RAN binding protein 2 (RANBP2) in Canis lupus

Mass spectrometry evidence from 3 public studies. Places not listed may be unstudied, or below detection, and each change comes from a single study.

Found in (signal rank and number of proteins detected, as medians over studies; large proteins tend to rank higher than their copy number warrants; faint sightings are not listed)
endothelial colony-forming cells — #1600 of 7200 (1 study)
SI-6 cells (Canis lupus familiaris with Influenza A virus) — #740 of 1300 (1 study)
MDCK cells (Canis lupus familiaris with Influenza A virus) — #740 of 1300 (1 study)

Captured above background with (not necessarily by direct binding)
OSBP-TurboID vs wild-type cells without TurboID [streptavidin pull-downs from canine MDCK cells stably expressing OSBP-TurboID-HA vs streptavidin pull-downs from wild-type canine MDCK cells without TurboID]: quantified only in DMSO (n=3)